TTC1 (TPR_REGION domain-containing protein) in Gallus gallus

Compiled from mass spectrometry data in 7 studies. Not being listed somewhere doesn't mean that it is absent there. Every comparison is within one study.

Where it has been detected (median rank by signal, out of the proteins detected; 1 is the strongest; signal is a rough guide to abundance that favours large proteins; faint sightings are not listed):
- DT40 cells	no. 1400 of 6100 (1 study)
- chondrogenic micromass culture	no. 1500 of 5900 (1 study)
- midbrain	no. 1800 of 5800 (1 study)
- bursa of Fabricius (Gallus gallus with Reticuloendotheliosis virus)	no. 1800 of 5600 (1 study)
- brain	no. 1900 of 6300 (1 study)

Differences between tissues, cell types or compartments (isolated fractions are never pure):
- migrasomes (collagen) vs cell body [Gallus gallus embryo cells]: 1.6x lower (n=3)
- migrasomes (trypsin) vs cell body [Gallus gallus embryo cells]: 1.9x lower (n=2)

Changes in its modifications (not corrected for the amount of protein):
- S83 phosphorylation (E1BWM0): 4 h incubation at 37.8 °C vs diapause [chicken embryos (blastoderm)]: 1.5x lower (n=3)